SRP101, Signal recognition particle receptor subunit alpha homolog in Saccharomyces cerevisiae

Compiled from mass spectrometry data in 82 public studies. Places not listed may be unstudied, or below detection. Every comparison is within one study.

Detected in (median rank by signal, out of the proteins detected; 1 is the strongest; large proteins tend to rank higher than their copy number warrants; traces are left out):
• cultured cells: rank 1200 of 3400 (64 studies, middle half 1000 to 1500)
• meiotic cells: rank 1100 of 2600 (1 study)
• colonies: rank 1700 of 2500 (1 study)

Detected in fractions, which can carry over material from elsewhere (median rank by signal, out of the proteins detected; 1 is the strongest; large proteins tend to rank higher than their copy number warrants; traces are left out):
• cultured cells, ER membranes, Rtn1 immunoisolation: rank 15 of 1600 (1 study)
• cultured cells, crude membranes: rank 310 of 3500 (1 study)
• cultured cells, 6,000 g pellet: rank 470 of 4000 (1 study)
• cultured cells, 1,000 g pellet: rank 570 of 3900 (1 study)
• cultured cells, 3,000 g pellet: rank 590 of 3900 (1 study)
• cultured cells, nucleus: rank 600 of 3400 (2 studies, 310 to 900)
• cultured cells, 12,000 g pellet: rank 680 of 3600 (1 study)
• cultured cells, ER membranes, Elo3 immunoisolation: rank 530 of 2100 (1 study)
• cultured cells, vacuolar membrane: rank 590 of 2600 (1 study)
• cultured cells, ribosomes: rank 530 of 1900 (1 study)
• cultured cells, insoluble fraction: rank 690 of 3000 (2 studies, 530 to 850)
• cultured cells, mitochondria: rank 750 of 3000 (3 studies, 320 to 980)
• cultured cells, chromatin: rank 950 of 4600 (1 study)

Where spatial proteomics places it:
• endoplasmic reticulum: yeast cells

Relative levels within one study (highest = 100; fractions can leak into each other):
• fractions of cultured cells: ER membranes, Rtn1 immunoisolation 100, crude membranes 9, whole 4, carbonate-washed membranes 4
• fractions of cultured cells: 6,000 g pellet 100, 3,000 g pellet 89, 1,000 g pellet 84, 12,000 g pellet 52, down to 78,000 g pellet 1

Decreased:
• 42 °C for 60 min vs 25 °C, Hsf1-depleted Msn2/4-deleted cells [Saccharomyces cerevisiae cells]: 3.6x (n=3)
• desiccated and rehydrated soluble fraction vs total lysate [clarified lysate of Saccharomyces cerevisiae BY4742 cells from log-phase culture]: 2.1x (n=3)

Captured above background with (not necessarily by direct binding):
• UV-crosslinked photoreactive cholesterol pull-down vs non-crosslinked control [cytosol fraction of Saccharomyces cerevisiae enriched for sterol-binding proteins, captured with photoreactive clickable cholesterol]: 2.8x (n=4)
• His-Hsc82 pull-down vs untagged strain pull-down [cobalt-affinity pull-downs from UV-irradiated Saccharomyces cerevisiae W303 cells]: quantified only in His-Hsc82 WT (n=3)
• His-Hsp90-Bpa pull-down vs untagged strain pull-down [cobalt-affinity pull-downs from UV-irradiated Saccharomyces cerevisiae W303 cells]: quantified only in Hsp90-Bpa (n=3)
• ALFA-tagged Lcb1 pull-down vs untagged control pull-down [anti-ALFA pull-downs from Saccharomyces cerevisiae cells]: 2.3x (n=3)

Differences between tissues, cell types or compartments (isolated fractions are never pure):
• Elo3-isolated ER membranes vs whole cell lysate [Saccharomyces cerevisiae cells expressing Elo3 bait grown in SCD complete medium]: 2.4x higher (n=3)
• Rtn1-isolated ER membranes vs whole cell lysate [Saccharomyces cerevisiae cells expressing Rtn1 bait grown in SCD complete medium]: 1.9x higher (n=3)

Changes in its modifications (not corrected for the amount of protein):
• S233 phosphorylation (P32916): nitrogen starvation vs exponential growth, wild type [Saccharomyces cerevisiae wild-type cells grown in synthetic dextrose complete medium]: 3.6x higher (n=6)
• S235 phosphorylation (P32916): rapamycin for 1 h vs untreated, in npr1 deletion cells [Saccharomyces cerevisiae cells grown in synthetic dextrose complete medium]: 2x higher (n=3)
• S235 phosphorylation (P32916): 8 days of starvation vs exponential growth, both untreated [Saccharomyces cerevisiae cells grown in SD medium]: quantified only in day 8 untreated (n=3)
• S235 phosphorylation (P32916): heat shock vs exponential growth, both untreated [Saccharomyces cerevisiae cells grown in SD medium]: quantified only in heat shock untreated (n=3)
• S235 phosphorylation (P32916): nitrogen starvation vs exponential growth, wild type [Saccharomyces cerevisiae wild-type cells grown in synthetic dextrose complete medium]: 2.3x higher (n=6)
• S235 phosphorylation (P32916): starvation vs exponential growth [Saccharomyces cerevisiae BY4741 cells]: 18x higher (n=2)
• S238 phosphorylation (P32916): 8 days of starvation vs exponential growth, both untreated [Saccharomyces cerevisiae cells grown in SD medium]: quantified only in day 8 untreated (n=3)
• S238 phosphorylation (P32916): heat shock vs exponential growth, both untreated [Saccharomyces cerevisiae cells grown in SD medium]: quantified only in heat shock untreated (n=3)
• S239 phosphorylation (P32916): starvation vs exponential growth [Saccharomyces cerevisiae BY4741 cells]: 5x higher (n=2)
• S271 phosphorylation (P32916): nitrogen starvation vs exponential growth, wild type [Saccharomyces cerevisiae wild-type cells grown in synthetic dextrose complete medium]: 1.7x higher (n=6)